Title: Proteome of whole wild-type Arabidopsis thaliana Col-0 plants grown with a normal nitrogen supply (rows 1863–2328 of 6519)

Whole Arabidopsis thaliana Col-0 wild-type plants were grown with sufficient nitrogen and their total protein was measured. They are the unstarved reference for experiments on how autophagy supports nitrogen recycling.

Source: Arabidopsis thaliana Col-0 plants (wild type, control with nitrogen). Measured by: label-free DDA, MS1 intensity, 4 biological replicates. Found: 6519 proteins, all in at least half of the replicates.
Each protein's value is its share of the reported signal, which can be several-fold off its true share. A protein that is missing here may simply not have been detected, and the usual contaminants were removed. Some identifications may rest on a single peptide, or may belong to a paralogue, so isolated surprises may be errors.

rank	gene name	protein name	share (ppm)
1863	At5g01210	AT5g01210/F7J8_190	56
1864	PSP	Phosphoserine phosphatase, chloroplastic	56
1865	At3g52390	At3g52390	56
1866	RER4	Protein RETICULATA-RELATED 4, chloroplastic	56
1867	RFS5	Probable galactinol--sucrose galactosyltransferase 5	56
1868	RPL34B	Large ribosomal subunit protein eL34y	56
1869	AT4G17100.1		56
1870	SCPL50	Serine carboxypeptidase-like 50	56
1871	MKK2	Mitogen-activated protein kinase kinase 2	56
1872	At3g04710	tetratricopeptide repeat 10	56
1873	RPL35AB	Large ribosomal subunit protein eL33z	55
1874	At1g30730	Berberine bridge enzyme-like 11	55
1875	CAT1	Catalase-1	55
1876	RGGB	RGG repeats nuclear RNA binding protein B	55
1877	rps14	Small ribosomal subunit protein uS14c	55
1878	MFDX1	Adrenodoxin-like protein 1, mitochondrial	55
1879	At2g17340	Damage-control phosphatase At2g17340	55
1880	PRMT11	Protein arginine N-methyltransferase 1.1	55
1881	PAD1	Proteasome subunit alpha type-7-A	55
1882	HST	Shikimate O-hydroxycinnamoyltransferase	55
1883	rpl36	Large ribosomal subunit protein bL36c	55
1884	UGT85A2	UDP-glycosyltransferase 85A2	55
1885	FKBP15-2	Peptidyl-prolyl cis-trans isomerase FKBP15-2	55
1886	JMJ30	Lysine-specific demethylase JMJ30	55
1887	ECI2	Enoyl-CoA delta isomerase 2, peroxisomal	55
1888	At3g15090	AT3g15090/K15M2_24	55
1889	RH50	DEAD-box ATP-dependent RNA helicase 50	54
1890	AT5G08570.3		54
1891	PDX11	Pyridoxal 5'-phosphate synthase subunit PDX1.1	54
1892	CKA1	Casein kinase II subunit alpha-1	54
1893	SSL12	Protein STRICTOSIDINE SYNTHASE-LIKE 12	54
1894	ALDH2B7	Aldehyde dehydrogenase family 2 member B7, mitochondrial	54
1895	GLCNAC1PUT1	UDP-N-acetylglucosamine diphosphorylase 1	54
1896	DEGP7	Protease Do-like 7	54
1897	BCAT5	Branched-chain-amino-acid aminotransferase 5, chloroplastic	54
1898	ACLB-2	ATP-citrate synthase beta chain protein 2	54
1899	AT3G12670.1	CTP synthase 2, embryo defective 2742	54
1900	psbH	Photosystem II reaction center protein H	53
1901	MED20A	Mediator of RNA polymerase II transcription subunit 20a	53
1902	PCMP-H33	Pentatricopeptide repeat-containing protein At2g29760, chloroplastic	53
1903	CHI1	Chalcone--flavanone isomerase 1	53
1904	At4g34920	Phosphatidylinositol-specific phospholipase C X domain-containing protein	53
1905	CCT6B	T-complex protein 1 subunit zeta 2	53
1906	DRG3	Developmentally-regulated G-protein 3	53
1907	CSD3	Superoxide dismutase [Cu-Zn] 3	53
1908	BSD2	Protein BUNDLE SHEATH DEFECTIVE 2, chloroplastic	53
1909	PYD2	Dihydropyrimidinase	53
1910	ARP4	Actin-related protein 4	53
1911	LSM2	Sm-like protein LSM2	53
1912	CDKA-1	Cyclin-dependent kinase A-1	53
1913	RPL19B	Large ribosomal subunit protein eL19z	53
1914	At5g64270	Nuclear protein-like	53
1915	RPN13	26S proteasome regulatory subunit RPN13	53
1916	ITPK4	Inositol 1,3,4-trisphosphate 5/6-kinase 4	52
1917	At5g17510	BRAHMA-interacting protein 2	52
1918	GER1	GDP-L-fucose synthase 1	52
1919	At3g19010	Fe2OG dioxygenase domain-containing protein	52
1920	SLY1	SEC1 family transport protein SLY1	52
1921	LAP3	Leucine aminopeptidase 3, chloroplastic	52
1922	At4g01037	Protein WHAT'S THIS FACTOR 1 homolog, chloroplastic	52
1923	FLA9	Fasciclin-like arabinogalactan protein 9	52
1924	CSN2	COP9 signalosome complex subunit 2	52
1925	PMD2	Peroxisomal and mitochondrial division factor 2	52
1926	SEC23B	Protein transport protein SEC23 B	52
1927	QCR7-2	Cytochrome b-c1 complex subunit 7-2, mitochondrial	52
1928	rpoA	DNA-directed RNA polymerase subunit alpha	52
1929	GSTT1	Glutathione S-transferase T1	51
1930	CUL1	Cullin-1	51
1931	HMA5	Probable copper-transporting ATPase HMA5	51
1932	At1g29670	GDSL esterase/lipase At1g29670	51
1933	SECA1	Protein translocase subunit SECA1, chloroplastic	51
1934	At5g16210	AT5g16210/T21H19_130	51
1935	At3g01520	Universal stress protein A-like protein	51
1936	At2g30930	Expressed protein	51
1937	AT1G17100.1	cytosolic heme (tetrapyrrole) binding protein 1, haem-binding protein 1	51
1938	At3g56130	biotin/lipoyl attachment domain containing 1, BCCP-Like Protein 3	51
1939	CSN7	COP9 signalosome complex subunit 7	51
1940	PRXIID	Peroxiredoxin-2D	51
1941	XTH24	Xyloglucan endotransglucosylase/hydrolase protein 24	51
1942	SKL2	Probable inactive shikimate kinase like 2, chloroplastic	51
1943	At5g64130	(thale cress) hypothetical protein	51
1944	CYP97B3	Cytochrome P450 97B3, chloroplastic	51
1945	PP2AB1	Serine/threonine protein phosphatase 2A 55 kDa regulatory subunit B alpha isoform	51
1946	LTD	Protein LHCP TRANSLOCATION DEFECT	51
1947	PFD2	Prefoldin subunit 2	51
1948	PROC1	Pyrroline-5-carboxylate reductase	50
1949	At3g03920	Putative H/ACA ribonucleoprotein complex subunit 1-like protein 1	50
1950	RPN1B	26S proteasome non-ATPase regulatory subunit 2 homolog B	50
1951	UGT71B1	UDP-glycosyltransferase 71B1	50
1952	GLDH	L-galactono-1,4-lactone dehydrogenase, mitochondrial	50
1953	DRP3B	Dynamin-related protein 3B	50
1954	At1g77670	At1g77670	50
1955	PPR336	Small ribosomal subunit protein mS86 (rPPR1)	50
1956	GCD1	Small ribosomal subunit protein mS75	50
1957	RUB1	Ubiquitin-NEDD8-like protein RUB1	50
1958	At4g22690	cytochrome P450, family 706, subfamily A, polypeptide 1	50
1959	At5g57950	PDZ domain-containing protein	50
1960	VHA-B2	V-type proton ATPase subunit B2	50
1961	At2g43945	Cysteine sulfinate desulfinase/cysteine desulfurase and related enzymes	50
1962	CSD1	Superoxide dismutase [Cu-Zn] 1	50
1963	RPN2B	26S proteasome non-ATPase regulatory subunit 1 homolog B	50
1964	P4H5	Prolyl 4-hydroxylase 5	50
1965	GLP1	Germin-like protein subfamily 3 member 1	50
1966	At4g20830	Berberine bridge enzyme-like 19	49
1967	At1g55090	Glutamine-dependent NAD(+) synthetase	49
1968	RH53	DEAD-box ATP-dependent RNA helicase 53, mitochondrial	49
1969	At5g51830	Probable fructokinase-7	49
1970	NAA10	N-terminal acetyltransferase A complex catalytic subunit NAA10	49
1971	PHB1	Prohibitin-1, mitochondrial	49
1972	ATHX	Thioredoxin X, chloroplastic	49
1973	At1g14170	F7A19.25 protein	49
1974	MIK2	MDIS1-interacting receptor like kinase 2	49
1975	DXS	1-deoxy-D-xylulose-5-phosphate synthase, chloroplastic	49
1976	COX6A	Cytochrome c oxidase subunit 6a, mitochondrial	49
1977	rpoC2	DNA-directed RNA polymerase subunit beta''	49
1978	COX5B-1	Cytochrome c oxidase subunit 5b-1, mitochondrial	49
1979	At4g30310	FGGY carbohydrate kinase domain-containing protein	49
1980	FTRA2	Ferredoxin-thioredoxin reductase subunit A2, chloroplastic	49
1981	PPA2	Soluble inorganic pyrophosphatase 2	49
1982	At4g22380	H/ACA ribonucleoprotein complex subunit 2	49
1983	At1g16700	NADH dehydrogenase [ubiquinone] iron-sulfur protein 8-B, mitochondrial	49
1984	NUP50A	Nuclear pore complex protein NUP50A	49
1985	At5g46420	Uncharacterized protein At5g46420	48
1986	MURE	UDP-N-acetylmuramoyl-L-alanyl-D-glutamate--2,6-diaminopimelate ligase MurE homolog, chloroplastic	48
1987	SOT17	Cytosolic sulfotransferase 17	48
1988	PTAC2	Pentatricopeptide repeat-containing protein At1g74850, chloroplastic	48
1989	At3g01130	ATP synthase E chain	48
1990	GLCAK1	Glucuronokinase 1	48
1991	At4g29690	At4g29690	48
1992	RPS14C	Small ribosomal subunit protein uS11x	48
1993	LSM3B	Sm-like protein LSM3B	48
1994	At4g29480	(thale cress) hypothetical protein	48
1995	CYP83B1	Cytochrome P450 83B1	48
1996	IDH6	Isocitrate dehydrogenase [NAD] catalytic subunit 6, mitochondrial	48
1997	GSTU16	Glutathione S-transferase U16	48
1998	OVA1	Methionine--tRNA ligase, chloroplastic/mitochondrial	48
1999	NSP5	Thiohydroximate-O-sulfate sulfur/sulfate-lyase (nitrile-forming) NSP5	48
2000	At1g66800	NAD(P)-binding Rossmann-fold superfamily protein	48
2001	MIC60	MICOS complex subunit MIC60, mitochondrial	48
2002	FPGS1	Folylpolyglutamate synthase	48
2003	RBSK	Ribokinase	47
2004	RPL35AC	Large ribosomal subunit protein eL33y	47
2005	At1g01170	(thale cress) hypothetical protein	47
2006	RPL34C	Large ribosomal subunit protein eL34x	47
2007	At3g06530	Uncharacterized protein At3g06530	47
2008	At1g52670	biotin/lipoyl attachment domain containing 2, BCCP-Like Protein 1	47
2009	At1g29470	Probable methyltransferase PMT24	47
2010	NIFU4	NifU-like protein 4, mitochondrial	47
2011	UBP1C	Oligouridylate-binding protein 1C	47
2012	rpl32	Large ribosomal subunit protein bL32c	47
2013	CTPA1	Carboxyl-terminal-processing peptidase 1, chloroplastic	47
2014	AT1G20225.1		47
2015	FKBP16-4	Peptidyl-prolyl cis-trans isomerase FKBP16-4, chloroplastic	47
2016	At1g78820	EP1-like glycoprotein 1	47
2017	HOP3	Hsp70-Hsp90 organizing protein 3	47
2018	At1g14650	Probable splicing factor 3A subunit 1	47
2019	At1g09740	(thale cress) hypothetical protein	47
2020	At5g47890	NADH dehydrogenase [ubiquinone] 1 alpha subcomplex subunit 2	46
2021	ALDH3H1	Aldehyde dehydrogenase family 3 member H1	46
2022	MSBP1	Membrane steroid-binding protein 1	46
2023	RAD23C	Ubiquitin receptor RAD23c	46
2024	CSE	Caffeoylshikimate esterase	46
2025	PSAH2	Photosystem I reaction center subunit VI-2, chloroplastic	46
2026	ALAAT2	Alanine aminotransferase 2, mitochondrial	46
2027	PME44	Probable pectinesterase/pectinesterase inhibitor 44	46
2028	PFD5	Prefoldin subunit 5	46
2029	ERF1-1	Eukaryotic peptide chain release factor subunit 1-1	46
2030	CPN10-1	10 kDa chaperonin 1, chloroplastic	46
2031	DJ1F	DJ-1 protein homolog F	46
2032	ILL4	IAA-amino acid hydrolase ILR1-like 4	46
2033	AAE5	Probable acyl-activating enzyme 5, peroxisomal	46
2034	At1g60770	Large ribosomal subunit protein mL101 (rPPR4)	46
2035	At2g21385	unknown protein.	46
2036	CS26	S-sulfo-L-cysteine synthase (O-acetyl-L-serine-dependent), chloroplastic	46
2037	FREE1	Protein FREE1	46
2038	RACK1C	Small ribosomal subunit protein RACK1x	46
2039	ECR	Very-long-chain enoyl-CoA reductase	46
2040	DRG1	Developmentally-regulated G-protein 1	46
2041	GGAT2	Glutamate--glyoxylate aminotransferase 2	46
2042	CITRX	Thioredoxin-like protein CITRX, chloroplastic	45
2043	COX2	Cytochrome c oxidase subunit 2	45
2044	CBSX1	CBS domain-containing protein CBSX1, chloroplastic	45
2045	SG1	protein SLOW GREEN 1, chloroplastic	45
2046	ENODL17	Early nodulin-like protein 17	45
2047	FRO1	NADH dehydrogenase [ubiquinone] iron-sulfur protein 4, mitochondrial	45
2048	UCH3	Ubiquitin carboxyl-terminal hydrolase 3	45
2049	GSTU17	Glutathione S-transferase U17	45
2050	AT4G38810.2	CALCIUM SENSOR	45
2051	At5g67630	Reptin, RVB2, RuvBL2, Tip49b	45
2052	LSM4	Sm-like protein LSM4	45
2053	ABCI7	Protein ABCI7, chloroplastic	45
2054	At5g21060	Homoserine dehydrogenase	45
2055	At4g39150	AT4g39150/T22F8_50	45
2056	RPL9D	Large ribosomal subunit protein uL6x	45
2057	At4g02530	Thylakoid lumenal 16.5 kDa protein, chloroplastic	45
2058	AT3G07480.1	mitochondrial complex I ferredoxin	45
2059	CRR41	Protein CHLORORESPIRATORY REDUCTION 41, chloroplastic	45
2060	AGD5	ADP-ribosylation factor GTPase-activating protein AGD5	45
2061	RPS13B	Small ribosomal subunit protein uS15y	45
2062	AT3G23570.2		45
2063	AT4G10750.1		45
2064	At1g10590	At1g10590/F20B24_1	45
2065	KCR1	Very-long-chain 3-oxoacyl-CoA reductase 1	45
2066	AGAL3	Alpha-galactosidase 3	44
2067	At3g18390	embryo defective 1865	44
2068	At5g66090	Cell wall integrity/stress response component	44
2069	RPN3B	26S proteasome non-ATPase regulatory subunit 3 homolog B	44
2070	At2g03820	Nonsense-Mediated mRNA Decay 3	44
2071	FBA4	Fructose-bisphosphate aldolase 4, cytosolic	44
2072	PHOT1	Phototropin-1	44
2073	RH22	DEAD-box ATP-dependent RNA helicase 22	44
2074	At2g21160	Translocon-associated protein subunit alpha	44
2075	FKBP19	Peptidyl-prolyl cis-trans isomerase FKBP19, chloroplastic	44
2076	BCE2	Lipoamide acyltransferase component of branched-chain alpha-keto acid dehydrogenase complex, mitochondrial	44
2077	PRR2	Pinoresinol reductase 2	44
2078	At4g24930	Thylakoid lumenal 17.9 kDa protein, chloroplastic	44
2079	RPL10AC	Large ribosomal subunit protein uL1x	44
2080	At2g33410	RNA-binding glycine-rich protein D2	44
2081	TIM10	Mitochondrial import inner membrane translocase subunit TIM10	44
2082	RTNLB3	Reticulon-like protein B3	44
2083	LOG8	Cytokinin riboside 5'-monophosphate phosphoribohydrolase LOG8	44
2084	UGT73B1	UDP-glycosyltransferase 73B1	44
2085	MT-CYB	Cytochrome b	44
2086	At1g67680	Signal recognition particle subunit SRP72	43
2087	PAP1	Probable plastid-lipid-associated protein 1, chloroplastic	43
2088	At1g07080	At1g07080/F10K1_15	43
2089	FAHD1	Oxaloacetate tautomerase FAHD1, mitochondrial	43
2090	FLN1	Fructokinase-like 1, chloroplastic	43
2091	AT4G39040.1	CRM family member subfamily 4	43
2092	EIF2A	Eukaryotic translation initiation factor 2 subunit alpha	43
2093	OPR3	12-oxophytodienoate reductase 3	43
2094	PYL1	Abscisic acid receptor PYL1	43
2095	EMB514	Protein EMBRYO DEFECTIVE 514	43
2096	PAE11	Pectin acetylesterase 11	43
2097	At5g15980	Small ribosomal subunit protein mS81 (rPPR8)	43
2098	BGLU42	Beta-glucosidase 42	43
2099	ELF5A-3	Eukaryotic translation initiation factor 5A-3	42
2100	At1g44835	YbaK/aminoacyl-tRNA synthetase-associated domain-containing protein	42
2101	LGALDH	L-galactose dehydrogenase	42
2102	FDC1	Ferredoxin C 1, chloroplastic	42
2103	HIPL1	HIPL1 protein	42
2104	At5g20950	Beta-D-glucan exohydrolase-like protein	42
2105	At5g49770	Probable leucine-rich repeat receptor-like protein kinase At5g49770	42
2106	At2g25830	Probable transcriptional regulatory protein At2g25830	42
2107	BIO2	Biotin synthase, mitochondrial	42
2108	At2g39670	Radical SAM superfamily protein	42
2109	HHL1	Protein HHL1, chloroplastic	42
2110	At2g47710	Adenine nucleotide alpha hydrolases-like superfamily protein	42
2111	AT3G61820.1		42
2112	UGT73C4	UDP-glycosyltransferase 73C4	42
2113	At3g15980	Coatomer subunit beta'-3	42
2114	At1g51650	ATP synthase subunit epsilon, mitochondrial	42
2115	psbF	Cytochrome b559 subunit beta	42
2116	At4g29670	Thioredoxin-like 2-2, chloroplastic	42
2117	At3g03270	Hypoxia Responsive Universal Stress Protein 1	42
2118	RPL12B	Large ribosomal subunit protein uL11y	42
2119	LTP2	Non-specific lipid-transfer protein 2	42
2120	At1g09150	(thale cress) hypothetical protein	42
2121	At1g77330	1-aminocyclopropane-1-carboxylate oxidase 5	42
2122	PVA11	Vesicle-associated protein 1-1	42
2123	SUMO1	Small ubiquitin-related modifier 1	41
2124	TRM9	tRNA (carboxymethyluridine(34)-5-O)-methyltransferase	41
2125	At1g71840	Transducin family protein / WD-40 repeat family protein	41
2126	PER17	Peroxidase 17	41
2127	AAO1	Indole-3-acetaldehyde oxidase	41
2128	At1g77060	Carboxyvinyl-carboxyphosphonate phosphorylmutase, chloroplastic	41
2129	MGD1	Monogalactosyldiacylglycerol synthase 1, chloroplastic	41
2130	WEB1	Protein WEAK CHLOROPLAST MOVEMENT UNDER BLUE LIGHT 1	41
2131	RIBF2	FAD synthetase 2, chloroplastic	41
2132	At4g21110	AT4g21110/F7J7_50	41
2133	UCRY	Cytochrome b-c1 complex subunit 10, mitochondrial	41
2134	At1g72880	AT1G72880 protein	41
2135	KLCR1	Protein KINESIN LIGHT CHAIN-RELATED 1	41
2136	At4g13200	Uncharacterized protein At4g13200, chloroplastic	41
2137	WHY1	Single-stranded DNA-binding protein WHY1, chloroplastic	41
2138	At5g13560	At5g13560	41
2139	SDR1	(+)-neomenthol dehydrogenase	41
2140	ACP1	Acyl carrier protein 1, chloroplastic	41
2141	AT5G54760.3		41
2142	At2g46540	At2g46540/F11C10.23	41
2143	QCR9	Cytochrome b-c1 complex subunit 9, mitochondrial	41
2144	GLL23	Inactive GDSL esterase/lipase-like protein 23	41
2145	At1g14340	(thale cress) hypothetical protein	40
2146	At1g54220	Dihydrolipoyllysine-residue acetyltransferase component 3 of pyruvate dehydrogenase complex, mitochondrial	40
2147	At5g64250	Uncharacterized protein	40
2148	At1g79990	Coatomer subunit beta'-1	40
2149	SMT2	24-methylenesterol C-methyltransferase 2	40
2150	PAB	Protein IN CHLOROPLAST ATPASE BIOGENESIS, chloroplastic	40
2151	petB	Cytochrome b6	40
2152	LTPG6	Non-specific lipid transfer protein GPI-anchored 6	40
2153	CAS1	Cycloartenol synthase	40
2154	EXA1	Protein ESSENTIAL FOR POTEXVIRUS ACCUMULATION 1	40
2155	SAC9	Probable phosphoinositide phosphatase SAC9	40
2156	MBD10	Methyl-CpG-binding domain-containing protein 10	40
2157	At2g03640	Nuclear transport factor 2 (NTF2) family protein with RNA binding (RRM-RBD-RNP motifs) domain	40
2158	PSL4	Glucosidase 2 subunit beta	40
2159	At5g61220	(thale cress) hypothetical protein	40
2160	AAE13	Malonate--CoA ligase	40
2161	MRSA2	Peptide methionine sulfoxide reductase A2	40
2162	CML14	Probable calcium-binding protein CML14	40
2163	RABA2A	Ras-related protein RABA2a	40
2164	At2g44760	Dihydroorotate dehydrogenase (DUF3598)	40
2165	At4g31790	Probable diphthine methyl ester synthase	40
2166	LSM5	Sm-like protein LSM5	40
2167	DEGP1	Protease Do-like 1, chloroplastic	40
2168	At3g02770	Putative 4-hydroxy-4-methyl-2-oxoglutarate aldolase 1	40
2169	AGAL1	Alpha-galactosidase 1	40
2170	LKR/SDH	Alpha-aminoadipic semialdehyde synthase	40
2171	CHY1	3-hydroxyisobutyryl-CoA hydrolase 1	40
2172	OEP163	Outer envelope pore protein 16-3, chloroplastic/mitochondrial	40
2173	AT4G17720.1	INVOLVED IN rRNA PROCESSING 3, BPA1-Like 1	40
2174	MSI4	WD-40 repeat-containing protein MSI4	40
2175	At1g43190	Polypyrimidine tract-binding protein homolog 3	40
2176	ISU1	Iron-sulfur cluster assembly protein 1	39
2177	OEP161	Outer envelope pore protein 16-1, chloroplastic	39
2178	At2g35450	Uncharacterized protein At2g35450	39
2179	At4g00231	maternal effect embryo arrest 50	39
2180	Mge1	GrpE protein homolog 1, mitochondrial	39
2181	GLX2-4	Probable hydroxyacylglutathione hydrolase 2, chloroplastic	39
2182	At5g11330	FAD-binding domain-containing protein	39
2183	At1g60070	AP-1 complex subunit gamma-2	39
2184	BSL3	Serine/threonine-protein phosphatase BSL3	39
2185	At1g07040	2-oxoadipate dioxygenase/decarboxylase, chloroplastic	39
2186	At5g20550	(thale cress) hypothetical protein	39
2187	YKT61	VAMP-like protein YKT61	39
2188	EIF4E1	Eukaryotic translation initiation factor 4E-1	39
2189	At1g73110	Ribulose bisphosphate carboxylase/oxygenase activase, chloroplastic	39
2190	RPL34	Large ribosomal subunit protein bL34c	39
2191	UGT76C2	UDP-glycosyltransferase 76C2	39
2192	VPS32.2	Vacuolar protein sorting-associated protein 32 homolog 2	39
2193	MSI2	WD-40 repeat-containing protein MSI2	39
2194	At2g35810	Ureidoglycolate hydrolase	39
2195	AMPD	AMP deaminase	39
2196	PYRD	Riboflavin biosynthesis protein PYRD, chloroplastic	39
2197	PRS1	Ribose-phosphate pyrophosphokinase 1, chloroplastic	39
2198	FHY	Bifunctional riboflavin kinase/FMN phosphatase	39
2199	ECA1	Calcium-transporting ATPase 1, endoplasmic reticulum-type	39
2200	At4g01870	TolB protein-like protein	39
2201	TIF3D1	Eukaryotic translation initiation factor 3 subunit D	39
2202	AT1G70200.1	HIGH PHOTOSYNTHETIC EFFICIENCY 1	39
2203	NSN1	Guanine nucleotide-binding protein-like NSN1	39
2204	PIP2-6	Probable aquaporin PIP2-6	39
2205	rps12-A	Small ribosomal subunit protein uS12cz/uS12cy	39
2206	GCS1	Mannosyl-oligosaccharide glucosidase GCS1	39
2207	rpoC1	DNA-directed RNA polymerase subunit beta'	39
2208	MTACP2	Acyl carrier protein 2, mitochondrial	38
2209	PFD6	Prefoldin subunit 6	38
2210	EIF4B2	Eukaryotic translation initiation factor 4B2	38
2211	At1g56700	Peptidase C15, pyroglutamyl peptidase I-like protein	38
2212	At3g06610	DNA-binding enhancer protein-like protein	38
2213	At2g33590	CCR(Cinnamoyl coA:NADP oxidoreductase)-like 1	38
2214	LSM7	Sm-like protein LSM7	38
2215	VIP3	WD repeat-containing protein VIP3	38
2216	CYCLASE2	Cyclase-like protein 2	38
2217	At5g20400	(thale cress) hypothetical protein	38
2218	FLN2	Fructokinase-like 2, chloroplastic	38
2219	At4g32285	Probable clathrin assembly protein At4g32285	38
2220	At3g02650	Small ribosomal subunit protein mS80 (rPPR6)	38
2221	IPS3	Probable inositol 3-phosphate synthase isozyme 3	38
2222	BETAA-AD	Beta-adaptin-like protein A	38
2223	GGPPS1	Heterodimeric geranylgeranyl pyrophosphate synthase large subunit 1, chloroplastic	38
2224	GATA	Glutamyl-tRNA(Gln) amidotransferase subunit A, chloroplastic/mitochondrial	38
2225	UCH2	Ubiquitin carboxyl-terminal hydrolase 2	38
2226	SDRA	Short-chain dehydrogenase/reductase SDRA	38
2227	At1g71500	PhotoSystem B protein 33, Light-harvesting-like 8	38
2228	RNS2	Ribonuclease 2	38
2229	CSP1	Cold shock protein 1	38
2230	BRN1	RNA-binding protein BRN1	38
2231	ChlADR1	NADPH-dependent aldehyde reductase 1, chloroplastic	38
2232	ASA2	Anthranilate synthase alpha subunit 2, chloroplastic	38
2233	OBGL	GTP-binding protein OBGC, chloroplastic	37
2234	At2g46140	Desiccation-related protein At2g46140	37
2235	At1g28680	COUMARIN SYNTHASE	37
2236	SPK1	Guanine nucleotide exchange factor SPIKE 1	37
2237	At1g12200	Flavin-containing monooxygenase FMO GS-OX-like 2	37
2238	TPS11	Probable alpha,alpha-trehalose-phosphate synthase [UDP-forming] 11	37
2239	OST1A	Dolichyl-diphosphooligosaccharide--protein glycosyltransferase subunit 1A	37
2240	RH39	DEAD-box ATP-dependent RNA helicase 39	37
2241	NCL	Sodium/calcium exchanger NCL	37
2242	At2g34160	Uncharacterized protein At2g34160	37
2243	At5g22120	Uncharacterized protein At5g22120	37
2244	At4g23620	Ribosomal protein L25/Gln-tRNA synthetase, anti-codon-binding domain-containing protein	37
2245	At2g43610	Endochitinase At2g43610	37
2246	SR34	Serine/arginine-rich-splicing factor SR34	37
2247	TRPA1	Tryptophan synthase alpha chain	37
2248	CuAOzeta	Amine oxidase [copper-containing] zeta, peroxisomal	37
2249	AT5G35430.1		37
2250	At1g04850	UBA domain-containing protein	37
2251	At3g47000	Glycosyl hydrolase family protein	37
2252	GAMMA-ADR	AP-1 complex subunit gamma-1	37
2253	ERD7	Protein EARLY-RESPONSIVE TO DEHYDRATION 7, chloroplastic	37
2254	At2g40600	Appr-1-p processing enzyme family protein	37
2255	At3g19990	Uncharacterized protein At3g19990	37
2256	PKP3	Plastidial pyruvate kinase 3, chloroplastic	37
2257	UGT87A2	UDP-glycosyltransferase 87A2	37
2258	BPA1	Binding partner of ACD11 1	37
2259	At1g69250	Uncharacterized protein	37
2260	ACA8	Calcium-transporting ATPase 8, plasma membrane-type	37
2261	GGH2	Gamma-glutamyl hydrolase 2	37
2262	At4g09520	Uncharacterized protein AT4g09520	37
2263	SYNC3	Asparagine--tRNA ligase, cytoplasmic 3	37
2264	JAR1	Jasmonoyl--L-amino acid synthetase JAR1	36
2265	NUDT1	Nudix hydrolase 1	36
2266	AT1G34220.2		36
2267	MPC1	Mitochondrial pyruvate carrier 1	36
2268	BAM1	Beta-amylase 1, chloroplastic	36
2269	PP2A2	Serine/threonine-protein phosphatase PP2A-2 catalytic subunit	36
2270	rpoB	DNA-directed RNA polymerase subunit beta	36
2271	At2g21270	ubiquitin fusion degradation 1	36
2272	At1g66530	Arginine--tRNA ligase, cytoplasmic	36
2273	I-2	Protein phosphatase inhibitor 2	36
2274	At1g15730	At1g15730/F7H2_7	36
2275	CPA	N-carbamoylputrescine amidase	36
2276	RH37	DEAD-box ATP-dependent RNA helicase 37	36
2277	At5g66470	GTPase ERA-like, chloroplastic	36
2278	VHA-G2	V-type proton ATPase subunit G2	36
2279	AT3G50590.1		36
2280	SMT1	Cycloartenol-C-24-methyltransferase	36
2281	At5g62930	GDSL esterase/lipase At5g62930	36
2282	TIM44-2	Mitochondrial import inner membrane translocase subunit TIM44-2	36
2283	TIM13	Mitochondrial import inner membrane translocase subunit TIM13	36
2284	TRZ2	tRNase Z TRZ2, chloroplastic	36
2285	LARP1A	La-related protein 1A	36
2286	EMB2369	Leucine--tRNA ligase, chloroplastic/mitochondrial	36
2287	HMT-2	Homocysteine S-methyltransferase 2	36
2288	PRF3	Profilin-3	36
2289	SEC24C	Protein transport protein SEC24 C	36
2290	STR9	Rhodanese-like domain-containing protein 9, chloroplastic	36
2291	MORF2	Multiple organellar RNA editing factor 2, chloroplastic	36
2292	RS2Z33	Serine/arginine-rich splicing factor RS2Z33	35
2293	At5g16400	Thioredoxin F2, chloroplastic	35
2294	AXR1	NEDD8-activating enzyme E1 regulatory subunit AXR1	35
2295	HLB1	Protein HLB1	35
2296	PER71	Peroxidase 71	35
2297	At3g45770	Enoyl-[acyl-carrier-protein] reductase, mitochondrial	35
2298	At1g68070	RING-type E3 ubiquitin transferase	35
2299	At4g17260	L-lactate dehydrogenase	35
2300	FPP4	Filament-like plant protein 4	35
2301	ISPE	4-diphosphocytidyl-2-C-methyl-D-erythritol kinase, chloroplastic	35
2302	HCF164	Thioredoxin-like protein HCF164, chloroplastic	35
2303	FAAH	Fatty acid amide hydrolase	35
2304	IGMT4	Indole glucosinolate O-methyltransferase 4	35
2305	AT1G03110.1	tRNA modification 82	35
2306	At5g09770	At5g09770	35
2307	AT3G07720.1		35
2308	At1g10510	embryo defective 2004	35
2309	VPS11	Vacuolar protein-sorting-associated protein 11 homolog	35
2310	At3g44330	Nicalin	35
2311	BGLU21	Beta-glucosidase 21	35
2312	At5g04420	Acyl-CoA-binding domain-containing protein	35
2313	At5g27410	Branched-chain-amino-acid aminotransferase-like protein 2	35
2314	SAT3	Serine acetyltransferase 3, mitochondrial	35
2315	At4g30220	Probable small nuclear ribonucleoprotein F	35
2316	AT5G16280.1		35
2317	At1g69510	cAMP-regulated phosphoprotein 19-related protein	35
2318	ARL8B	ADP-ribosylation factor-like protein 8b	35
2319	UGT76B1	UDP-glycosyltransferase 76B1	35
2320	NFD5	Small ribosomal subunit protein mS77 (rPPR2)	35
2321	TFCD	Tubulin-folding cofactor D	35
2322	AT5G08060.1		35
2323	TPR3	Topless-related protein 3	35
2324	GDPD5	Glycerophosphodiester phosphodiesterase GDPD5	34
2325	D14	Strigolactone esterase D14	34
2326	RPL18A1	Large ribosomal subunit protein eL20z	34
2327	RAD52-2	DNA repair RAD52-like protein 2, chloroplastic	34
2328	At5g10830	(thale cress) hypothetical protein	34